ddl D-alanine--D-alanine ligase, Helicobacter pylori

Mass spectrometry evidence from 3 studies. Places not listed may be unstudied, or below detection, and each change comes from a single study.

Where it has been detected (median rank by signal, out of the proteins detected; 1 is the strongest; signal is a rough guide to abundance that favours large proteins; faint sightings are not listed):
cultured cells  no. 560 of 1100 (3 studies, 500 to 560)

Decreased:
trypsin shaving vs no trypsin, 10 min, unfixed cells, in shaving supernatant of live Helicobacter pylori strain J99 cells: 1.6x (n=4)
trypsin shaving vs no trypsin, 20 min, unfixed cells, in shaving supernatant of live Helicobacter pylori strain J99 cells: 1.9x (n=4)
trypsin shaving vs no trypsin, 30 min, unfixed cells, in shaving supernatant of live Helicobacter pylori strain J99 cells: 1.8x (n=4)